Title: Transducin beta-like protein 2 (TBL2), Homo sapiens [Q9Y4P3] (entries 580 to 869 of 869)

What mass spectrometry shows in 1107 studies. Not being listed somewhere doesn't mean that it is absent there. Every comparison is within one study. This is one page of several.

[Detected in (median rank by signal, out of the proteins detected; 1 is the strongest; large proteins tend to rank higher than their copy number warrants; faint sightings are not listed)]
iPSC-derived podocytes  rank 2100 of 3400 (1 study)
intermediate monocytes  rank 2400 of 4100 (1 study)
LP-1 cells  rank 3300 of 8100 (1 study)
germinal vesicle oocytes  rank 2900 of 6000 (1 study)
NT2-D1 cells  rank 2600 of 4800 (1 study)
telencephalic organoids  rank 2900 of 5900 (1 study)
HUVEC-CS cells  rank 2900 of 5900 (1 study)
pheochromocytoma cells  rank 2200 of 3600 (1 study)
embryoid bodies  rank 3200 of 7200 (1 study)
IGROV1 cells  rank 2700 of 5200 (1 study)
HaCaT cells (Homo sapiens with Human alphaherpesvirus 1)  rank 2800 of 5800 (1 study)
differentiated neurons  rank 2100 of 3200 (1 study)
HEL92.1.7 cells  rank 2900 of 5800 (1 study)
NIH:OVCAR-3 cells  rank 2700 of 4900 (1 study)
PEER cells  rank 2200 of 3400 (1 study)
CD8+ CAR-T cells  rank 3000 of 6400 (1 study)
HEK293A cells  rank 2500 of 4400 (1 study)
skin  rank 2700 of 5000 (4 studies, 2500 to 3100)
HEK293 Flp-In cells  rank 3500 of 8400 (1 study)
glioblastoma tumor  rank 2200 of 3100 (1 study)
pluripotent stem cell-derived neurons  rank 2500 of 4100 (1 study)
HEL cells  rank 2900 of 5500 (1 study)
SQ20B cells  rank 2200 of 3200 (1 study)
HGEK-16 gingival keratinocytes (Homo sapiens with Aggregatibacter aphrophilus with Aggregatibacter actinomycetemcomitans)  rank 2200 of 3300 (1 study)
OPM-2 cells  rank 3500 of 8100 (1 study)
dermal microvascular endothelial cells  rank 3200 of 6700 (2 studies, 2200 to 4200)
iPSC-derived cortical neurons  rank 2900 of 5500 (2 studies, 2800 to 3000)
high-grade glioma  rank 2700 of 4600 (1 study)
T cells  rank 2600 of 4400 (5 studies, 1600 to 3100)
CD34+ bone marrow cells  rank 2500 of 4100 (1 study)
Burkitt lymphoma tumor  rank 2800 of 4900 (1 study)
SCC-25 cells  rank 2300 of 3300 (1 study)
iPSC-derived neurons  rank 3300 of 6900 (5 studies, 2100 to 3700)
trophoblast stem cells  rank 2900 of 5200 (2 studies, 2500 to 3200)
dermal lymphatic endothelial cells  rank 2700 of 4600 (1 study)
activated CD4+ T cells  rank 2400 of 3400 (1 study)
femoral artery  rank 2400 of 3600 (1 study)
HMEC-1 cells  rank 2300 of 3300 (1 study)
EBC-1 cells  rank 3400 of 7100 (1 study)
WaGa cells (Homo sapiens with Merkel cell polyomavirus)  rank 2600 of 4200 (1 study)
coronary artery endothelial cells  rank 2800 of 4800 (2 studies, 2400 to 3200)
pluripotent stem cells  rank 3100 of 5600 (1 study)
pelvis  rank 3000 of 5400 (1 study)
VL-17A cells  rank 3200 of 6100 (1 study)
right atrial appendage  rank 2600 of 3900 (1 study)
ES-2 cells  rank 2900 of 4800 (1 study)
medulloblastoma  rank 3700 of 7700 (2 studies, 3100 to 4300)
pancreatic stellate cells  rank 2800 of 4200 (1 study)
dental pulp stem cells  rank 2800 of 4400 (1 study)
HCC1937 cells  rank 2700 of 4100 (1 study)
endothelial colony forming cells  rank 3900 of 8300 (1 study)
SET-2 cells  rank 3300 of 5900 (1 study)
HFFF-TERT fibroblasts (Homo sapiens with human cytomegalovirus)  rank 3300 of 5800 (1 study)
peripheral blood mononuclear cells  rank 3400 of 6300 (3 studies, 3100 to 3900)
transplanted colon organoids  rank 3000 of 4700 (1 study)
right atrium  rank 3200 of 5200 (2 studies, 3100 to 3200)
intestinal epithelial cell monolayers  rank 3200 of 5500 (1 study)
endothelial cells  rank 2900 of 4300 (1 study)
brain  rank 3500 of 6300 (1 study)
Ewing sarcoma xenograft tumors (Homo sapiens with Mus musculus)  rank 3300 of 5600 (1 study)
CD4+CCR6+ T cells  rank 3100 of 5000 (1 study)
trophectoderm-like cells  rank 4100 of 8600 (1 study)
MOLT-4 cells  rank 3400 of 5600 (2 studies, 3200 to 3500)
left atrium  rank 3300 of 5300 (1 study)
colon goblet cells  rank 3800 of 6800 (1 study)
SEM cells  rank 4200 of 8100 (1 study)
urinary bladder  rank 3200 of 4600 (1 study)
medulloblastoma tumor  rank 4300 of 8300 (1 study)
kidney tubules  rank 3400 of 5000 (1 study)
cultured adipocytes  rank 3700 of 6000 (1 study)
vertebra  rank 3700 of 5700 (1 study)
anterior lens capsule  rank 3600 of 5500 (1 study)
naive T cells  rank 3700 of 5400 (1 study)
vertebra bone marrow  rank 3700 of 5400 (1 study)
pelvis bone marrow  rank 3800 of 5500 (1 study)
left ventricle  rank 4200 of 6700 (2 studies, 3700 to 4700)
2-cell embryo  rank 4100 of 6100 (1 study)
white matter  rank 4500 of 6900 (1 study)
hippocampal graft (Homo sapiens with Mus musculus)  rank 5300 of 7600 (1 study)

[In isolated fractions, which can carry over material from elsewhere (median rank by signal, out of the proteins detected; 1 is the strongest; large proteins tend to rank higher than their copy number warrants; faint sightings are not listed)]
SK-BR-3 cells, membranes  rank 97 of 2500 (1 study)
HEK293T cells, REEP5-positive ER membrane vesicles  rank 130 of 3700 (1 study)
lung adenocarcinoma cell lines, membranes  rank 120 of 2200 (1 study)
Caco-2 cells, membranes  rank 160 of 2600 (1 study)
glioblastoma cells, mitochondria-associated membranes  rank 400 of 7500 (1 study)
K562 cells, mitochondria insoluble fraction  rank 300 of 2700 (1 study)
myeloma plasma cells, cell surface  rank 280 of 2000 (1 study)
LAPC-4 cells, extracellular vesicles  rank 490 of 5600 (1 study)
THP-1 macrophages, lipid droplets  rank 280 of 1600 (1 study)
HEK293T cells, SEC61b-positive ER membrane vesicles  rank 310 of 1700 (1 study)
retinal pigment epithelium, mitochondria-enriched fraction  rank 500 of 4100 (1 study)
myoblasts, membranes  rank 450 of 3000 (1 study)
HEK293T cells, microsomes  rank 680 of 6400 (1 study)
metastatic melanoma tissue, extracellular vesicles  rank 680 of 6000 (1 study)
ARPE-19 cells, extracellular vesicles  rank 370 of 1700 (1 study)
MRC-5 cells, membranes  rank 480 of 2800 (1 study)
K562 cells, mitochondria soluble fraction  rank 470 of 2200 (1 study)
PNT2 cells, membranes  rank 560 of 3000 (1 study)
K562 cells, mitochondria  rank 580 of 3100 (1 study)
HCT116 cells, membranes  rank 520 of 2400 (1 study)
HCT116 cells, nucleus  rank 760 of 4700 (1 study)
fibroblasts, organelles  rank 910 of 6700 (1 study)
HEK293 cells, mitochondria  rank 810 of 5200 (4 studies, 720 to 1700)
trophectoderm stem cells, nanovesicles  rank 530 of 2100 (1 study)
fibroblasts, organelles (Homo sapiens with Murine respirovirus)  rank 960 of 6700 (1 study)
H1299 cells, nuclear inclusions  rank 690 of 3300 (1 study)
SH-SY5Y cells, plasma membrane  rank 810 of 4600 (1 study)
fibroblasts, nucleus (Homo sapiens with Murine respirovirus)  rank 1000 of 6600 (1 study)
HCT116 cells, mitochondria  rank 640 of 2700 (1 study)
engineered vascular tissue, ECM-enriched extract (guanidine)  rank 1100 of 7800 (1 study)
fibroblasts, nucleus  rank 1000 of 6600 (1 study)
IMR-5 cells, plasma membrane  rank 840 of 4500 (1 study)
rhabdomyosarcoma cells, membranes  rank 840 of 4500 (1 study)
AMO-1 cells, cell surface  rank 680 of 2800 (2 studies, 570 to 780)
IMR-90 cells, insoluble fraction  rank 1100 of 7300 (1 study)
MM.1S cells, cell surface  rank 740 of 2900 (1 study)
liver, microsomes  rank 860 of 3800 (1 study)
HEK293 cells, Sarkosyl-soluble fraction  rank 810 of 3300 (1 study)
L363 cells, cell surface  rank 770 of 3000 (1 study)
plasma cells, cell surface  rank 910 of 3500 (1 study)
MDA-MB-231 cells, membranes  rank 1000 of 4300 (1 study)
K562 cells, NP-40-soluble fraction  rank 1100 of 5400 (1 study)
SHEP21N cells, membranes  rank 890 of 3200 (1 study)
neuroblastoma xenograft, plasma membrane  rank 1000 of 4300 (1 study)
Kelly cells, plasma membrane  rank 930 of 3400 (1 study)
RPMI 8226 cells, cell surface  rank 950 of 3400 (1 study)
NLF cells, plasma membrane  rank 1100 of 4300 (1 study)
NBL-S cells, plasma membrane  rank 1200 of 4800 (1 study)
PC-3 cells, membranes  rank 1200 of 4600 (1 study)
A549 cells, early endosomes (Homo sapiens with Influenza A virus)  rank 1500 of 7400 (1 study)
engineered vascular tissue, soluble extract  rank 1600 of 8100 (1 study)
kidney organoids, cellular fraction  rank 1200 of 4100 (1 study)
iPSC-derived cardiac fibroblast matrix, decellularized extracellular matrix  rank 1400 of 5700 (1 study)
Huh7 cells, cytoplasm  rank 1500 of 5700 (1 study)
RPE1 cells, chromatin  rank 1400 of 4600 (1 study)
NGP cells, plasma membrane  rank 1500 of 5500 (1 study)
angular gyrus, sarkosyl-insoluble fraction  rank 1800 of 7500 (1 study)
A549 cells, late endosomes (Homo sapiens with Influenza A virus)  rank 2100 of 7200 (1 study)

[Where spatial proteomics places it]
endoplasmic reticulum  Flp-In 293 cells, MRC-5 cells, HFFF2 cells, U2OS cells, HEK293 cells, SGBS adipocytes, THP-1 cells, CFBE41o- cells, A549 cells

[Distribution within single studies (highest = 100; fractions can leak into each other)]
central nervous system cancer cell lines 100, kidney cancer cell lines 74, soft tissue cancer cell lines 72, stomach cancer cell lines 72, down to haematopoietic and lymphoid cancer cell lines 37
hCMEC/D3 cells crude membranes 100, HBMEC/ciB cells crude membranes 72, hCMEC/D3 cells plasma membrane 59, HBMEC/ciB cells plasma membrane 44
SK-BR-3 cells 100, HCC1569 cells 78, HCC1187 cells 60, BT-549 cells 57, down to HCC1937 cells 43
HCC2157 cells 100, MDA-MB-231 cells 88, BT-549 cells 79, SUM185PE cells 79, down to HCC1937 cells 52
hepatocytes 100, hepatic stellate cells 69, Kupffer cells 26, liver sinusoidal endothelial cells 17
foreskin fibroblasts 100, embryoid bodies 47, induced pluripotent stem cells 26
HT-29 cells 100, RKO cells 45, induced pluripotent stem cells 22
foreskin fibroblasts 100, embryoid bodies 56, embryonic stem cells 50
foreskin fibroblasts 100, embryoid bodies 48, embryonic stem cells 34
A-498 cells 100, Caki-2 cells 41, ACHN cells 37, ECRF24 cells 24, down to Caki-1 cells 14
MV4-11 cells 100, HL-60 cells 99, ML-2 cells 93, NB4 cells 90, down to SET-2 cells 23
SK-MEL-3 cells 100, RPMI-7951 cells 75, SH-4 cells 65, G-361 cells 57, down to A375 cells 21
TANOUE cells 100, PEER cells 89, BE-13 cells 80, SEM cells 80, down to CCRF-HSB-2 cells 43
SU.86.86 cells 100, TT cells 45, KYSE-270 cells 22, COR-L24 cells 16
foreskin fibroblasts 100, 2102Ep cells 15
SK-BR-3 cells membranes 100, Caco-2 cells membranes 90, PNT2 cells membranes 31
iPSC-derived endothelial cells 100, HUVEC 58, induced pluripotent stem cells 40
fractions of trophectoderm stem cells: nanovesicles 100, whole 31
CAL-33 cells 100, HEK293T cells 83, SK-N-AS cells 66, Jurkat cells 49
PLC/PRF/5 cells 100, SNU-182 cells 96, HepG2 cells 87, SNU-387 cells 78, down to HLF cells 24
NCI-H1975 cells 100, K562 cells 78, MCF7 cells 67, NCI-H2030 cells 59, down to SK-MEL-147 cells 37
AsPC-1 cells 100, SW1990 cells 95, Panc 10.05 cells 92, PANC-1 cells 85, down to MIA PaCa-2 cells 50
LNCaP cells 100, MCF7 cells 97, HepG2 cells 84, A549 cells 80, down to U2OS cells 21
PLC/PRF/5 cells 100, SNU-182 cells 96, HepG2 cells 87, SNU-387 cells 77, down to PH5CM-LTb1 cells 22
astrocytes 100, GIN31 cells 81, GIN28 cells 76, GIN8 cells 49
KURAMOCHI cells 100, OVSAHO cells 99, CaOV3 cells 69, A2780 cells 58, down to JHOC-5 cells 34
NOMO-1 cells 100, K562 cells 31, MOLM-16 cells 22
BT-549 cells 100, MCF10A cells 45, MDA-MB-231 cells 41
fractions of HEK293T cells: REEP5-positive ER membrane vesicles 100, microsomes 13, whole 5
fractions of HEK293T cells: SEC61b-positive ER membrane vesicles 100, microsomes 23, whole 12

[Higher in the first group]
6 Gy irradiation (48 h) vs untreated, in PBRM1 knockout cells, in human 1BR3-hTERT immortalized fibroblasts: 1.5× (n=2)
dBET6-resistant vs parental, in human A1847 ovarian cancer cells: 1.6× (n=4)
riboflavin-deficient vs 1 µM riboflavin medium, 144 h, in human A375 melanoma cells: 1.6× (n=5)
Crohn's disease affected area vs control, in ascending colon biopsies from pediatric patients: 2.5× (n=32)
ulcerative colitis affected area vs control, in ascending colon biopsies from pediatric patients: 2.1× (n=30)
EBV infection (4 days) vs uninfected, in primary B cells isolated from human peripheral blood and cultured: 1.7× (n=3)
EBV infection (7 days) vs uninfected, in primary B cells isolated from human peripheral blood and cultured: 1.9× (n=3)
EBV infection (14 days) vs uninfected, in primary B cells isolated from human peripheral blood and cultured: 2.3× (n=3)
EBV infection (28 days) vs uninfected, in primary B cells isolated from human peripheral blood and cultured: 2.6× (n=3)
chronic granulomatous disease vs healthy, in purified blood neutrophil granulocytes from humans: 2.1× (n=5)
adipogenic differentiation (14 days) vs undifferentiated, in human bone marrow-derived mesenchymal stromal cells expanded in culture: 1.7× (n=5)
BT-549 triple-negative breast cancer cells vs non-tumorigenic MCF-10A cells, in human BT-549 breast cancer cells vs human MCF-10A breast epithelial cells: 2.3× (n=9)
development group (neonates and infants) vs children and adults, in brain microvessels isolated from post-mortem human cortex: 2.3× (n=10)
colon tumour vs non-tumour mucosa, in extracellular vesicles isolated from the interstitium of human colon tissue: 2.5× (n=10)
STM METTL3 inhibitor vs DMSO, in cultured human cells: 1.4× (n=4)
embryoid bodies vs iPSCs, in embryoid bodies differentiated from human hi12 iPSCs vs human hi12 induced pluripotent stem cells: 1.8× (n=3)
embryoid body differentiation vs undifferentiated stem cells, in embryoid bodies differentiated from human HS980 embryonic stem cells vs human HS980 embryonic stem cells: 1.4× (n=3)
hypoxia (1% O2, 1 week) vs normoxia (21% O2), in human HEK293 wild-type cells: 1.8× (n=3)
Inflachromene (5 days) vs untreated, in proliferative early-passage human IMR90 lung fibroblasts: 1.6× (n=3)
induced hepatocytes vs iPSCs, both control, in induced hepatocytes differentiated from human iPSCs in culture vs human induced pluripotent stem cells: 3.4× (n=5)
day 2 vs day 0 of neuronal differentiation, in H9 human embryonic stem cells differentiating into induced neurons by NGN2 induction: 1.4× (n=2)
day 4 vs day 0 of neuronal differentiation, in H9 human embryonic stem cells differentiating into induced neurons by NGN2 induction: 1.5× (n=2)
day 6 vs day 0 of neuronal differentiation, in H9 human embryonic stem cells differentiating into induced neurons by NGN2 induction: 1.5× (n=2)
day 8 vs day 0 of neuronal differentiation, in H9 human embryonic stem cells differentiating into induced neurons by NGN2 induction: 1.5× (n=2); this study has 2 more such comparisons
JC polyomavirus infection (day 28) vs mock infection, in small extracellular vesicles from the supernatant of human iPSC-derived astrocytes: 2.1× (n=4)
iPSC-derived endothelial cells (day 21) vs undifferentiated iPSCs, in human iPSC-derived endothelial cells vs human induced pluripotent stem cells: 2.6× (n=3)
day 17 of differentiation vs day 0, in human induced pluripotent stem cells differentiated into keratinocytes in culture: 2.2× (n=5)
day 3 of neuronal differentiation vs undifferentiated iPSCs, in human KOLF2.1J iPSCs differentiated into neurons in culture: 2.2× (n=5)
day 7 of neuronal differentiation vs undifferentiated iPSCs, in human KOLF2.1J iPSCs differentiated into neurons in culture: 2.2× (n=5)
day 10 of neuronal differentiation vs undifferentiated iPSCs, in human KOLF2.1J iPSCs differentiated into neurons in culture: 1.6× (n=5)
day 14 of neuronal differentiation vs undifferentiated iPSCs, in human KOLF2.1J iPSCs differentiated into neurons in culture: 1.6× (n=5)
day 21 of neuronal differentiation vs undifferentiated iPSCs, in human KOLF2.1J iPSCs differentiated into neurons in culture: 1.5× (n=5)
day 3 vs day 0 of doxycycline-induced NGN3 differentiation, in human NGN3-inducible iPSC-derived neurons (NGN3m line) differentiated in culture: 1.8× (n=3)
day 5 vs day 0 of doxycycline-induced NGN3 differentiation, in human NGN3-inducible iPSC-derived neurons (NGN3m line) differentiated in culture: 1.9× (n=3)
day 4 of differentiation vs day 0 iPSCs, in human Ff-I01 iPSCs differentiated into hepatocyte-like cells in 2D culture: 4× (n=2)
day 7 of differentiation vs day 0 iPSCs, in human Ff-I01 iPSCs differentiated into hepatocyte-like cells in 2D culture: 5.2× (n=3)
day 9 of differentiation vs day 0 iPSCs, in human Ff-I01 iPSCs differentiated into hepatocyte-like cells in 2D culture: 4× (n=3)
day 11 of differentiation vs day 0 iPSCs, in human Ff-I01 iPSCs differentiated into hepatocyte-like cells in 2D culture: 4.3× (n=3); this study has 3 more such comparisons
10 nM R1881 vs ethanol vehicle, in human LNCaP cells grown in charcoal-stripped serum medium: 1.6× (n=3)
TGF-β1 (10 days) vs untreated, in human MCF10A cells: 1.5× (n=2)
radioresistant vs parental (radiosensitive), in human MDA-MB-231 triple-negative breast cancer cells: 2× (n=3)
CAF-induced MDSC vs immature dendritic cells, in monocyte-derived myeloid cells from healthy human blood donors: 3.9× (n=3)
doxycycline-induced CDS2 knockout vs DMSO vehicle, in human OMM2.5 uveal melanoma cells expressing Cas9 with a doxycycline-inducible CDS2 sgRNA: 1.3× (n=3)
JWJ-01-306 (5 days) vs DMSO, in human pancreatic ductal adenocarcinoma cells: 1.8× (n=3)
sotorasib plus JWJ-01-306 vs sotorasib alone (5 days), in human pancreatic ductal adenocarcinoma cells: 1.6× (n=3)
day 59 duct-like organoids vs day 13 pancreatic progenitors, in pancreatic cells differentiated in vitro from human embryonic stem cell line HUES8: 1.7× (n=3)
5 uM brequinar (7 days) vs DMSO, in human PaTu-8902 pancreatic cancer cells: 1.4× (n=3)
PC3 prostate cancer cells vs benign RWPE-1 cells, both in MEM, in human PC3 prostate cancer cells vs human RWPE-1 benign prostate epithelial cells: 2.8× (n=3)
STAU1 knockdown vs control, in human RD embryonal rhabdomyosarcoma cells: 1.7× (n=3)
10 µM TBBPA vs DMSO (8 days), in in vitro differentiated human SGBS adipocytes: 1.5× (n=4)
retinoic acid in 10% FBS for 6 days vs undifferentiated, in human SH-SY5Y neuroblastoma cells: 3.6× (n=3)
retinoic acid then retinoic acid plus TPA in 10% FBS for 6 days vs undifferentiated, in human SH-SY5Y neuroblastoma cells: 3.2× (n=3)
retinoic acid in 3% FBS for 6 days vs undifferentiated, in human SH-SY5Y neuroblastoma cells: 2.1× (n=3)
retinoic acid then retinoic acid plus TPA in 3% FBS for 6 days vs undifferentiated, in human SH-SY5Y neuroblastoma cells: 2.2× (n=3)
chronic vs acute stimulation at day 8, in in vitro stimulated primary human T cells: 1.8× (n=3)
PMA-differentiated M0 macrophages vs undifferentiated THP-1 monocytes, in PMA-differentiated human THP-1 macrophages vs human THP-1 cells: 2.6× (n=3)
2% DMSO vs N2B27 medium without DMSO, in human naive pluripotent stem cells differentiated in 2D culture toward trophectoderm: 2.1×
CPSF6 knockdown vs non-silencing control, both at 37 °C, in human U-2 OS osteosarcoma cells: 1.7× (n=4)
CPSF6 knockdown vs non-silencing control, both at 32 °C, in human U-2 OS osteosarcoma cells: 1.6× (n=4)
CPSF6 knockdown vs non-silencing control, both at 39 °C, in human U-2 OS osteosarcoma cells: 1.8× (n=4)
DON vs untreated, in human U937 promonocytic cells: 1.3× (n=3)

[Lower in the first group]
PRDX6 knockdown vs control siRNA, in human A549 lung carcinoma cells: 1.8× (n=3)
osteogenic induction for 14 days vs growth medium (day 0), control shRNA cells, in human ASC/TERT1 adipose-derived mesenchymal stem cells carrying a control shRNA vector: 1.6× (n=3)
24 h after induction vs uninduced, both DMSO vehicle, in chromatin fraction of human BLaER1 cells: 1.7× (n=3)
17-AAG vs DMSO, in wild-type cells, in human cultured cell line: 1.6× (n=3)
Torin vs DMSO, in cultured human cells (FamC set): 1.4× (n=4)
DAP5 shRNA knockdown vs non-targeting shRNA, in human H9 embryonic stem cells grown on Matrigel after passage on mouse feeder fibroblasts: 2.6× (n=4)
neoplastic parenchyma vs histologically healthy acinar parenchyma, in microdissected parenchymal regions of pancreas from pancreatic ductal adenocarcinoma patients: 3.8× (n=9)
auranofin vs untreated control, in human HCT116 colorectal carcinoma cells: 1.7× (n=3)
heat shock vs control, in crude chromatin fraction of human HEK293 cells: 1.6× (n=3)
chronic heat stress 39 °C for 4 days vs 37 °C, Hsp90α knockout, in human HEK293T cells: 1.7× (n=3)
DMAG-17 (3 days) vs untreated, in proliferative early-passage human IMR90 lung fibroblasts: 1.7× (n=3)
iPSC 201B7 vs parental dermal fibroblasts, in human induced pluripotent stem cells 201B7 vs human dermal fibroblasts HDF1388 in culture: 2.9× (n=3)
RNF19B activation vs non-targeting control, both after CTL019 CAR-T cells, in human JeKo-1 mantle cell lymphoma cells with CRISPR activation: 1.5× (n=3)
chronic BRAF-inhibitor resistant vs parental, both DMSO-treated, in human K029A melanoma cells: 1.3× (n=3)
imatinib-resistant ImR vs parental K562, both drug-free, in human K562 chronic myeloid leukemia cells and their imatinib-resistant derivative ImR: 1.4× (n=4)
differentiation day 3 (72 h) vs proliferating myoblasts (day -1), in immortalized human KM155C25 skeletal muscle satellite cells: 1.4× (n=3)
differentiation day 4 (96 h) vs proliferating myoblasts (day -1), in immortalized human KM155C25 skeletal muscle satellite cells: 1.6× (n=3)
CL1-5 cell line vs CL1-0 cell line, in membrane proteins from human lung adenocarcinoma cell lines: 2.3× (n=3)
FGF2 (24 h) vs control, in human MCF-7 breast cancer cells: 1.5× (n=3)
long-term estrogen-deprived (LTED) vs parental, both serum-starved and unstimulated, in human MCF7 breast cancer cells: 1.6× (n=3)
long-term estrogen-deprived (LTED) cells in their own estrogen-free medium vs parental cells in normal medium, in human MCF7 breast cancer cells: 1.7× (n=3)
formalin-fixed paraffin-embedded vs fresh frozen preservation, in WHO grade I meningioma tumour tissue from patients: 1.8× (n=8)
baicalein vs control, both stimulated with TGF-β1, in human MRC-5 lung fibroblast cells: 1.6× (n=3)
day 10 vs day 1 of differentiation, with IGF1, in primary human myotubes differentiated in culture from skeletal muscle myoblasts in serum-free medium: 1.6× (n=4)
acinar cell carcinoma vs normal, in formalin-fixed paraffin-embedded pancreas tissue from people: 2.2× (n=9)
pancreatoblastoma vs normal, in formalin-fixed paraffin-embedded pancreas tissue from people: 4.8× (n=9)
pancreatic ductal adenocarcinoma vs normal, in formalin-fixed paraffin-embedded pancreas tissue from people: 5× (n=9)
pancreatoblastoma vs acinar cell carcinoma, in formalin-fixed paraffin-embedded pancreas tissue from people: 2.2× (n=10)
fragile X syndrome vs control, in neurons differentiated from human pluripotent stem cells: 1.5× (n=4)
periprosthetic joint infection vs non-infectious arthroplasty failure, in sonicate fluid from arthroplasty components removed at revision surgery from people: 2.3× (n=24)

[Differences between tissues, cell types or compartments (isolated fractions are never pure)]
embryonal carcinoma cells vs foreskin fibroblasts, in Homo sapiens: 4.7× lower (n=3)
late vs early endosomes, infected without amphotericin B, in Homo sapiens A549 cells: 1.6× lower (n=3)
membrane/organelle fraction vs cytosol, resting cells, in Homo sapiens CD4+ T cells: 2.8× higher (n=3)
isolated cerebral vessels vs bulk cortical tissue, in cortical brain tissue of healthy adult humans: 7.5× higher (n=4)
fibroblasts vs embryonic stem cells, in Homo sapiens: 4.2× higher (n=3)
fibroblasts vs iPSCs, in Homo sapiens: 3.9× higher (n=3)
foreskin fibroblasts vs H9 embryonic stem cells, in Homo sapiens: 2× higher (n=3)
foreskin fibroblasts vs HS980 embryonic stem cells, in Homo sapiens: 2.9× higher (n=3)
plasma membrane vs crude membrane in HBMEC/ciB cells, in Homo sapiens HBMEC/ciB cells: 1.7× lower (n=3)
plasma membrane vs crude membrane in hCMEC/D3 cells, in Homo sapiens hCMEC/D3 cells: 1.8× lower (n=3)
microsomes vs cell lysate, in human HEK293T cells expressing cleavable epitope-tagged REEP5: 2.5× higher (n=3)
microsomes vs cell lysate, in human HEK293T cells expressing cleavable epitope-tagged SEC61b: 1.6× higher (n=3)
HepG2 cells vs PH5CH hepatocytes, in Homo sapiens: 2.7× higher (n=3)
HT-29 cells vs iPSCs, in Homo sapiens: 4.5× higher (n=3)
KURAMOCHI vs NIHOVCAR3 cells, in Homo sapiens: 2× higher (n=6)
liver sinusoidal endothelial cells vs hepatocytes, in Homo sapiens: 5.2× lower (n=3)
low-density vs normal-density neutrophils, both from G-CSF-treated donors, in Homo sapiens: 6.2× higher (n=6)
MCF-7 vs HEK293 cells, in Homo sapiens: 1.6× higher (n=3)
hSYN1::dTomato+ neurons vs SOX2::EGFP+ progenitors at day 60, in Homo sapiens: 1.5× lower (n=3)
hSYN1::dTomato+ neurons vs SOX2::EGFP+ progenitors at day 90, in Homo sapiens: 1.3× lower (n=3)
ductal organoids vs exocrine tissue, in Homo sapiens: 4.3× lower (n=2)
islets vs exocrine tissue, non-pregnant, in Homo sapiens: 4.2× lower (n=6)
stroma vs tumor epithelium, in Homo sapiens: 1.8× lower (n=15)
RKO cells vs iPSCs, in Homo sapiens: 2× higher (n=3)
extruded nanovesicles vs whole cell lysate, in Homo sapiens trophectoderm stem cells: 2.7× higher (n=5)

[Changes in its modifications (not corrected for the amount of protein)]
S340 phosphorylation (Q9Y4P3): 10% serum (10 min) vs untreated, in human ML-1 cells: 2.1× lower (n=4)
S420 phosphorylation (Q9Y4P3): vvDD-IL2 vaccinia virus infection vs mock, in human PANC-1 pancreatic carcinoma cells: 1.5× higher (n=4)
S420 phosphorylation (Q9Y4P3): 4 days vs 0 min of differentiation, in human pluripotent stem cells differentiating into cerebral organoids: 1.4× lower (n=4)
S420 phosphorylation (Q9Y4P3): 8 days vs 0 min of differentiation, in human pluripotent stem cells differentiating into cerebral organoids: 1.5× lower (n=4)
S441 phosphorylation (Q9Y4P3): vvDD-IL2 vaccinia virus infection vs mock, in human PANC-1 pancreatic carcinoma cells: 4.2× higher (n=4)
Y319 phosphotyrosine (Q9Y4P3): ETC-159 (56 h) vs vehicle, in orthotopic xenograft tumours of human HPAF-II pancreatic cancer cells in NSG mice: 3.3× lower (n=5)